**Mus musculus Cox17 – Cytochrome c oxidase copper chaperone [P56394]**

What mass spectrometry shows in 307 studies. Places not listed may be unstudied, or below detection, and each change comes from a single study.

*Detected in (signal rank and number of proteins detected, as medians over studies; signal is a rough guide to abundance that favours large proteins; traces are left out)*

splenic red pulp macrophages: #150 of 6400 (1 study)
GT1-7 cells: #290 of 3700 (1 study)
small cell lung cancer cells: #560 of 5700 (1 study)
left ventricle: #580 of 4800 (5 studies, 420 to 2800)
3T3-L1 adipocytes: #430 of 2200 (1 study)
right ventricle: #640 of 4800 (4 studies, 420 to 2700)
full-grown oocytes: #450 of 2200 (1 study)
pluripotent stem cells: #880 of 7000 (1 study)
hepatocytes: #770 of 5300 (2 studies, 350 to 1200)
BV-2 cells: #830 of 6100 (4 studies, 800 to 2600)
MIN6 cells: #610 of 3000 (1 study)
oocytes: #600 of 2800 (4 studies, 380 to 1300)
blastocyst: #820 of 4400 (3 studies, 680 to 3800)
pancreatic cancer cells: #1100 of 7100 (1 study)
mast cells: #1000 of 6600 (1 study)
cardiac outflow tract: #1000 of 6200 (1 study)
peritoneal macrophages: #1100 of 6800 (1 study)
2-cell embryo: #640 of 2200 (1 study)
soleus muscle: #840 of 3800 (2 studies, 400 to 1300)
pancreatic islets: #1300 of 8400 (3 studies, 290 to 3600)
osteoclasts: #890 of 3400 (1 study)
round spermatids: #1200 of 6100 (2 studies, 750 to 1600)
Paneth cells: #1100 of 4600 (1 study)
intestine: #1400 of 7600 (3 studies, 620 to 1600)
heart: #980 of 3700 (22 studies, middle half 800 to 1400)
4-cell embryo: #730 of 2000 (1 study)
Paneth cells (Mus musculus with Salmonella enterica): #1100 of 4600 (1 study)
CD8+ T cells: #1300 of 6700 (8 studies, middle half 630 to 2800)
kidney medullary cells: #1100 of 4200 (1 study)
stomach: #1500 of 8000 (2 studies, 1000 to 2000)
lung adenocarcinoma cells: #1300 of 5500 (1 study)
Neuro-2a cells: #1500 of 6900 (3 studies, 900 to 1900)
middle cerebral artery: #580 of 1100 (1 study)
hepatoma cells: #1600 of 8600 (1 study)
MutuDC cells: #1400 of 6400 (1 study)
NCU10K cells: #1100 of 3600 (1 study)
blood progenitor cells: #1600 of 8300 (1 study)
gastrocnemius muscle: #1200 of 4700 (2 studies, 1100 to 1300)
1-cell embryo: #920 of 2500 (1 study)
quadriceps muscle: #1200 of 4200 (2 studies, 1100 to 1300)
gonadal white adipocytes: #1600 of 7600 (1 study)
8-cell embryo: #940 of 2400 (1 study)
RAW264.7 cells (Mus musculus with Streptococcus suis): #1100 of 2800 (1 study)
Ba/F3 cells: #1500 of 5300 (2 studies, 1400 to 1600)
renal proximal tubule cells: #940 of 2000 (1 study)
liver-recruited macrophages: #1400 of 4600 (1 study)
skeletal muscle: #1300 of 3800 (9 studies, middle half 1200 to 1900)
intestinal epithelial cells: #1800 of 7300 (1 study)
neural stem cells: #1400 of 4000 (1 study)
embryonic fibroblasts: #1800 of 6500 (13 studies, middle half 1600 to 2700)
MH22a cells: #1800 of 6300 (1 study)
epididymal white adipose tissue: #1400 of 3400 (2 studies, 1300 to 1400)
mammary tumor cells: #1200 of 2700 (1 study)
kidney: #2000 of 6600 (11 studies, middle half 1700 to 3300)
diaphragm: #1900 of 6100 (1 study)
AML cells: #1900 of 5600 (1 study)
immortalized bone marrow-derived macrophages: #1700 of 4400 (3 studies, 1400 to 2200)
spermatogonia: #2100 of 7300 (1 study)
hematopoietic progenitor cells: #2100 of 6600 (1 study)
primary myoblasts: #1800 of 5000 (2 studies, 960 to 2700)
retina: #1600 of 3800 (4 studies, 1000 to 2000)
left atrium: #1900 of 5300 (2 studies, 1000 to 2800)
brain endothelial cells: #1700 of 4300 (3 studies, 1300 to 1800)
cecum: #1700 of 4200 (1 study)
skeletal muscle fibers: #1200 of 1800 (1 study)
activated splenocytes: #2000 of 5000 (1 study)
pancreas: #2400 of 7400 (2 studies, 2000 to 2900)
embryonic stem cells: #2000 of 4900 (17 studies, middle half 1100 to 2400)
T cells: #2300 of 6800 (2 studies, 830 to 3900)
lens: #1600 of 3200 (1 study)
muscle-tendon junction: #1700 of 3400 (1 study)
brown adipose tissue: #2000 of 4700 (7 studies, 600 to 3000)
bone marrow-derived macrophages (Mus musculus with Mycobacterium avium): #1300 of 2100 (1 study)
colon epithelial cells: #2200 of 5800 (4 studies, 710 to 4300)
macrophages: #2200 of 5500 (2 studies, 740 to 3600)
mIMCD-3 cells: #2000 of 4700 (1 study)
jejunum: #2400 of 6700 (2 studies, 2300 to 2600)
primary hepatocytes: #2100 of 4900 (2 studies, 830 to 3400)
spermatocytes: #2500 of 7000 (1 study)
bone marrow monocytes: #1900 of 4100 (1 study)
submandibular gland: #1900 of 3900 (1 study)
right atrium: #2300 of 5500 (2 studies, 1100 to 3500)
bone marrow inflammatory monocytes: #2600 of 6700 (1 study)
fibroblasts: #2500 of 6400 (2 studies, 1800 to 3300)
muscle stem cells: #2400 of 5900 (2 studies, 1500 to 3400)
preCFU-E bone marrow progenitors: #2100 of 4400 (1 study)
liver: #2300 of 5300 (27 studies, middle half 1900 to 3500)
cortex: #2700 of 6700 (1 study)
muscle: #2000 of 3500 (2 studies, 1700 to 2200)
Hoxb8-FL cells: #1700 of 2600 (1 study)
intestinal organoids: #2300 of 4400 (2 studies, 1500 to 3000)
preMegE bone marrow progenitors: #2200 of 4200 (1 study)
cortical neurons: #2900 of 7000 (2 studies, 1600 to 4200)
small intestine: #2900 of 6900 (1 study)
microglia: #3000 of 7300 (2 studies)
sublingual gland: #2200 of 3900 (1 study)
cerebral cortex: #3000 of 7000 (5 studies, 2500 to 5700)
glomerulus: #3100 of 7200 (2 studies, 2800 to 3400)
testis: #3300 of 8400 (5 studies, 1100 to 7400)
spleen: #3200 of 7500 (5 studies, 980 to 4000)
KP-1 cells: #2200 of 3600 (1 study)
bEnd.3 cells: #2700 of 5300 (2 studies, 2600 to 2900)
hippocampus: #2800 of 5500 (8 studies, middle half 2300 to 3400)
embryonic cerebral cortex: #2900 of 6200 (2 studies, 2400 to 3500)
sciatic nerve: #3000 of 6400 (3 studies, 1700 to 4600)
brain: #2900 of 5800 (13 studies, middle half 2300 to 3700)
striatum: #3000 of 6100 (4 studies, 1300 to 6000)
MII oocytes: #2800 of 5200 (3 studies, 700 to 3300)
late 2-cell embryo: #2800 of 5200 (2 studies, 2100 to 3500)
corpus callosum: #2600 of 4500 (1 study)
cytotoxic T cells: #3300 of 6700 (4 studies, 2200 to 4400)
posterior presomitic mesoderm: #3500 of 7400 (1 study)
somites: #3600 of 7500 (1 study)
lung: #3500 of 7100 (6 studies, 2600 to 5400)
ovary: #3700 of 7900 (1 study)
anterior presomitic mesoderm: #3600 of 7500 (1 study)
skin fibroblasts: #3100 of 5400 (1 study)
cerebellum: #3300 of 6000 (3 studies, 1300 to 4100)
IMG microglial cells: #3800 of 8100 (1 study)
neuroblastoma tumor: #3900 of 8200 (2 studies, 1300 to 6400)
circle of Willis: #2700 of 4000 (1 study)
femur: #3400 of 6200 (1 study)
preosteoclasts: #3200 of 5600 (1 study)
peritoneal exudate cells: #3000 of 4700 (1 study)
colon: #4100 of 8800 (3 studies, 1700 to 5300)
bone marrow-derived macrophages: #3500 of 6200 (7 studies, 1100 to 4800)
B16 cells: #3300 of 5600 (1 study)
liver sinusoidal endothelial cells: #3700 of 6500 (1 study)
pelvis: #3500 of 6100 (1 study)
colon epithelium (Mus musculus with Citrobacter rodentium): #3700 of 6300 (1 study)
CD4+ T cells: #3800 of 6600 (6 studies, 1700 to 5000)
thalamus: #4500 of 8800 (1 study)
visceral adipose tissue: #3900 of 6300 (2 studies, 2300 to 5500)
prefrontal cortex: #4000 of 6200 (1 study)
spinal cord stem cell cultures: #4500 of 7700 (1 study)
cancer-associated fibroblasts: #3800 of 5500 (1 study)
mammary xenograft tumor (Homo sapiens with Mus musculus): #4700 of 8100 (1 study)
hippocampal neurons: #4800 of 8000 (1 study)
spinal cord: #4600 of 6900 (1 study)
lung fibroblasts: #4800 of 7100 (1 study)
subcutaneous adipose tissue: #5500 of 8700 (1 study)

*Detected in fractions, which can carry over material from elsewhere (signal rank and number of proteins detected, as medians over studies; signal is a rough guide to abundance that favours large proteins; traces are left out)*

RAW264.7 cells, extracellular vesicles: #220 of 930 (1 study)
heart, mitochondria: #330 of 1400 (3 studies, 190 to 370)
brown adipose tissue, mitochondria: #310 of 1000 (1 study)
cortical neuron soma, soma: #1000 of 5800 (1 study)
gonadal white adipocytes, culture medium: #1200 of 6900 (1 study)
GT1-7 cells, mitochondria: #980 of 3400 (1 study)
bone marrow, membranes: #1900 of 8500 (1 study)
brain microvessels, microvascular fragments: #2700 of 9100 (1 study)

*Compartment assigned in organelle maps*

mitochondrion: cortical neurons, E14TG2a cells

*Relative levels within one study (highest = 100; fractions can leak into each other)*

left ventricle 100, right ventricle 87, right atrium 23, left atrium 20
BV-2 cells 100, cultured microglia 4, microglia 4
kidney 100, liver 51, brain 42
sciatic nerve 100, dorsal spinal cord 16

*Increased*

LPS + IL-4 stimulation vs naive, in primary B cells from mouse lymph nodes, activated in culture: 4.3-fold (n=3)
activated vs naive, in primary B cells from mouse lymph nodes: 9.3-fold (n=3)
LPS and IL-4 (24 h) vs naive, in CD19+ B cells sorted from lymph nodes of adult C57BL/6 mice: 1.6-fold (n=3)
anti-CD40 + IL-4 (40 h) vs naive, in B cells purified from lymph nodes of adult C57BL/6 mice: 8.1-fold (n=3)
anti-IgM (40 h) vs naive, in B cells purified from lymph nodes of adult C57BL/6 mice: 9-fold (n=3)
anti-IgM + anti-CD40 (40 h) vs naive, in B cells purified from lymph nodes of adult C57BL/6 mice: 18-fold (n=3)
anti-IgM + anti-CD40 + IL-4 (40 h) vs naive, in B cells purified from lymph nodes of adult C57BL/6 mice: 12-fold (n=3)
anti-IgM + IL-4 (40 h) vs naive, in B cells purified from lymph nodes of adult C57BL/6 mice: 7.5-fold (n=3)
chronic inflammation vs control, in CD11b-low precursors, in Ly6C-high CD11b-low monocytes (homeostatic osteoclast precursors) sorted from bone marrow of mice: 1.7-fold (n=4)
4 weeks vs 1 week of age, in brain of C57BL/6J mice: 1.8-fold (n=9)
cold (6 °C) for 24 h vs thermoneutrality (30 °C), in crude mitochondrial fraction from brown adipose tissue of adult mice: 5.6-fold (n=3)
cold (6 °C) for 3 days vs thermoneutrality (30 °C), in crude mitochondrial fraction from brown adipose tissue of adult mice: 12-fold (n=3)
cold (6 °C) for 7 days vs thermoneutrality (30 °C), in crude mitochondrial fraction from brown adipose tissue of adult mice: 11-fold (n=3)
CD3/CD28 activation for 24 h vs non-stimulated, empty vector, in primary CD4+ T cells from mice transduced with an empty vector: 5.5-fold (n=4)
CD3/CD28 activation for 48 h vs non-stimulated, empty vector, in primary CD4+ T cells from mice transduced with an empty vector: 6.5-fold (n=4)
CD3/CD28 stimulation for 48 h vs not stimulated, Foxk1 knockout, in CD8+ T cells from wild-type mice: 4.5-fold (n=4)
Klhl13 and Dusp9 heterozygous deletion vs XX wild type, in female 1.8 XX mouse embryonic stem cells: 3.4-fold (n=6)
Ssbp1 knockout vs control, in ultrapure mitochondria isolated from hearts of 17-week-old mice: 2.4-fold (n=5)
Tfam knockout vs control, in Percoll-purified mitochondria from hearts of mice: 1.7-fold (n=2)
Lrpprc knockout vs control, in Percoll-purified mitochondria from hearts of mice: 2.3-fold (n=3)
Lrpprc knockout vs control at 7 weeks of age, in Percoll-purified mitochondria from hearts of mice: 2.2-fold (n=4)
LPS (24 h) vs untreated, in wild type cells, in immortalized adult-derived mouse microglial (IMG) cells: 2.7-fold (n=3)
LPS (24 h) vs untreated, in Kdm5b knockout cells, in immortalized adult-derived mouse microglial (IMG) cells: 1.9-fold (n=3)
Pam3CSK4 priming then transfected Kdo2-lipid A vs untreated, in immortalized bone-marrow-derived macrophages from mice: 1.6-fold (n=3)
Mycobacterium tuberculosis infection (MOI 5, 24 h) vs uninfected, in J774.2 mouse macrophage cells: 1.6-fold (n=3)
Slc33a1 knockout with empty vector vs Slc33a1 cDNA add-back, in Slc33a1 knockout KPK mouse lung cancer cells: 1.3-fold (n=3)
liver-specific Lonp1 knockout vs wild type, in liver of mice: 2.7-fold (n=3)
cold (5 °C) vs thermoneutral (30 °C), 3 weeks, in liver of male C57BL/6J mice: 1.6-fold (n=8)
32 °C vs 37 °C, both in 350 mOsm/l medium, in quiescent primary lung fibroblasts from mice, grown to confluence in culture: 1.4-fold (n=2)
poly(I:C) (10 µg/ml, 24 h) vs untrained, in macrophages differentiated in culture from mouse Hoxb8 progenitors with M-CSF: 1.8-fold (n=4)
CpG vs mock, in MutuDC dendritic cell line from mouse: 2.6-fold (n=3)
24 h activation with anti-CD3/CD28 vs resting, young mice, in naive CD4+ T cells purified from spleens of mice: 4.9-fold (n=3)
postnatal day 21 vs day 15, in oocytes isolated from mouse ovaries: 2.1-fold (n=6)
overfeeding-induced obesity vs ad libitum obesity, in conditioned medium from ex vivo cultured perigonadal adipose tissue of adult male C57BL/6J mice: 2.1-fold (n=5)
ERK inhibitor (24 h) vs DMSO, in primary myoblasts isolated from mouse gastrocnemius muscle and expanded in culture: 1.7-fold (n=3)
IFN-γ and LPS (24 h) vs untreated, in mouse RAW264.7 macrophage cell line: 2.1-fold (n=3, technical repeats)
Psmb7 knockout vs ROSA control knockout, untreated, in RAW264.7-Dox-Cas9 mouse macrophage cells with Cas9 induced by doxycycline: 2-fold (n=3)
zygotene vs leptotene spermatocytes, in sorted male germ cells from mouse testis: 2-fold (n=3)
cold (5 °C) vs thermoneutral (30 °C), 3 weeks, in subcutaneous white adipose tissue of male C57BL/6J mice: 6.2-fold (n=5)

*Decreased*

Lactobacillus reuteri lysate vs untreated, day 8 of differentiation, in 3T3-L1 adipocytes differentiated in culture: 1.9-fold (n=4)
trametinib plus nintedanib (3 days) vs untreated, in secreted proteins in concentrated culture supernatant of mouse 9091 pancreatic cancer cells: 1.8-fold (n=3)
trametinib plus nintedanib (7 days) vs untreated, in secreted proteins in concentrated culture supernatant of mouse 9091 pancreatic cancer cells: 2.2-fold (n=3)
Myc knockout vs control, in splenic follicular B cells from mice, sorted and activated in culture with anti-IgM and IL-4 for 24 h: 1.7-fold (n=3)
high-fat diet vs normal chow diet, in interscapular brown adipose tissue of mice: 2.1-fold (n=4)
T-cadherin siRNA vs control siRNA, in C2C12 mouse myotubes: 1.6-fold (n=4)
Usp30 knockout vs wild type, IL-2 maintained, in in vitro activated cytotoxic T lymphocytes from mouse, maintained in IL-2: 3.5-fold (n=4)
Usp30 knockout vs wild type, both restimulated with anti-CD3 for 4.5 h, in in vitro activated cytotoxic T lymphocytes from mouse, maintained in IL-2: 2.8-fold (n=4)
Usp30 knockout vs wild type, both restimulated with anti-CD3 for 4.5 h plus cycloheximide, in in vitro activated cytotoxic T lymphocytes from mouse, maintained in IL-2: 2.9-fold (n=4)
serum/LIF steady state vs 2iL ground state, in mouse E14Tg2a embryonic stem cells: 2.5-fold (n=3)
2iL to serum/LIF for 7 days vs 2iL, in mouse E14Tg2a embryonic stem cells: quantified only in 2iL ground state (n=3)
96 h vs 0 h, in mouse embryonic stem cell-derived gastruloids: 2.3-fold (n=3)
postnatal day 1 vs embryonic day 15.5, wild type, in whole lenses of postnatal day 1 C57BL/6J mice vs whole lenses of embryonic day 15.5 C57BL/6J mice: 1.3-fold (n=3)
LPS-induced acute lung injury vs saline control, in lung tissue of adult male ICR mice: 1.7-fold (n=3)
450 mOsm/l medium vs 350 mOsm/l control, both at 37 °C, in quiescent primary lung fibroblasts from mice, grown to confluence in culture: 1.7-fold (n=2)
tirapazamine-resistant subline (kept in 5 µM tirapazamine) vs parental line, in mouse MH22a hepatoma cells: 1.7-fold (n=3)
Tmed6 knockdown vs control, in mouse MIN6 pancreatic beta-cells: 1.6-fold (n=4)
postnatal day 10 vs day 5, in oocytes isolated from mouse ovaries: 1.8-fold (n=6)
24 h 2D culture of primary hepatocytes vs whole liver, in primary hepatocytes isolated from liver of adult male C57BL/6NTac mice and 2D-cultured vs liver of adult male C57BL/6NTac mice: 1.8-fold (n=8)
heat stress vs control, in mouse RAW264.7 macrophage cells: 2-fold (n=3)
LPS vs untreated, in ROSA control knockout cells, in RAW264.7-Dox-Cas9 mouse macrophage cells with Cas9 induced by doxycycline: 2.6-fold (n=3)
round spermatids vs late diplotene spermatocytes, in sorted male germ cells from mouse testis: 1.8-fold (n=3)
4 weeks vs 1 week of age, in spleen of C57BL/6J mice: 1.9-fold (n=10)
8 weeks vs 4 weeks of age, in spleen of C57BL/6J mice: 1.7-fold (n=10)

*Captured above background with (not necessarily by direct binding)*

TBK1 pull-down vs GFP alone, in affinity pull-downs from cultured mouse cells: 2-fold (n=8)

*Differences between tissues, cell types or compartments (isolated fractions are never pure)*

isolated brain endothelial cells vs full brain tissue, in Mus musculus: 3.1-fold higher (n=4)
kidney vs brain, in Mus musculus: 2.3-fold higher (n=2)
kidney vs liver, ZT4, in Mus musculus nuclear extract: 6-fold higher (n=3)
kidney vs liver, ZT7, in Mus musculus nuclear extract: 4.6-fold higher (n=3)
left atrium vs left ventricle, in heart tissue of mice: 4.3-fold lower (n=3)
right atrium vs right ventricle, in heart tissue of mice: 3.9-fold lower (n=3)
tendon vs central muscle, in soleus muscle of mice, dissected into parts: quantified only in central muscle (n=4)
tendon vs muscle-tendon junction, in soleus muscle of mice, dissected into parts: quantified only in MTJ (n=4)

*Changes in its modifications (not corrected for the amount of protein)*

S8 phosphorylation (P56394): EPO vs untreated, wild-type JAK2, in mouse Ba/F3 pro-B cells expressing JAK2: 2.3-fold higher (n=4)